EIF6 (Eukaryotic translation initiation factor 6), Canis lupus

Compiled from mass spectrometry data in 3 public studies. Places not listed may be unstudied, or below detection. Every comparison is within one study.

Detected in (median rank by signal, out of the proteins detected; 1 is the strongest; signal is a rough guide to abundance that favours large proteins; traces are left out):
  endothelial colony-forming cells [rank 1400 of 7200 (1 study)]
  mammary tumor [rank 1300 of 2000 (1 study)]

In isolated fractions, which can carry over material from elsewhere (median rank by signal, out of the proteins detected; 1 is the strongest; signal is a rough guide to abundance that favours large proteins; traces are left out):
  ileum, mucus [rank 600 of 3100 (1 study)]
  duodenum, mucus [rank 660 of 3300 (1 study)]
  jejunum, mucus [rank 780 of 3500 (1 study)]
  distal colon, mucus [rank 810 of 3600 (1 study)]
  proximal colon, mucus [rank 870 of 3200 (1 study)]